## Bos taurus VPS26A (Vacuolar protein sorting-associated protein 26A)

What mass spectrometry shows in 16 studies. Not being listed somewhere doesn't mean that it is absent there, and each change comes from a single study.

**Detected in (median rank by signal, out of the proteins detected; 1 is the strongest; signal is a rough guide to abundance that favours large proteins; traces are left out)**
* myoblasts — rank 530 of 4800 (1 study)
* kidney — rank 860 of 5200 (1 study)
* granulosa cells — rank 830 of 4100 (1 study)
* milk somatic cells — rank 530 of 1500 (1 study)
* arcuate nucleus — rank 970 of 4300 (1 study)
* testis — rank 1000 of 4400 (1 study)
* rumen epithelium — rank 950 of 3000 (1 study)
* submandibular gland — rank 1000 of 3100 (1 study)
* peripheral blood lymphocytes — rank 820 of 1900 (1 study)
* endometrial epithelial cells — rank 910 of 1700 (1 study)
* blastocyst — rank 1200 of 2300 (1 study)
* 8-12 cell embryo — rank 970 of 1600 (1 study)
* anterior pituitary — rank 1600 of 3800 (1 study)
* cumulus cells — rank 1300 of 2100 (1 study)
* MDBK cells — rank 1500 of 3100 (1 study)
* corpus luteum — rank 1200 of 1700 (1 study)
* MDBK cells (Bos taurus with Caprine alphaherpesvirus 1) — rank 1700 of 3100 (1 study)